BP1005 (DUF3141 domain-containing protein) in Bordetella pertussis [Q7VZB4]

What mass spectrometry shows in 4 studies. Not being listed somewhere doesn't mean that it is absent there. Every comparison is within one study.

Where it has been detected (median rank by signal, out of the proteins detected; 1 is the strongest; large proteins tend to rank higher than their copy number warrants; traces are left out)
- cultured cells  #740 of 1500 (3 studies, 450 to 820)

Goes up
- Bordetella pertussis Tohama I cells from batch bioreactor cultures in chemically defined Stainer-Scholte-derived medium | 18 h 45 min vs 12 h of batch culture | 5.9-fold (n=3)

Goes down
- Bordetella pertussis Tohama I cells from batch bioreactor cultures in chemically defined Stainer-Scholte-derived medium | 26 h vs 22 h of batch culture | 3-fold (n=3)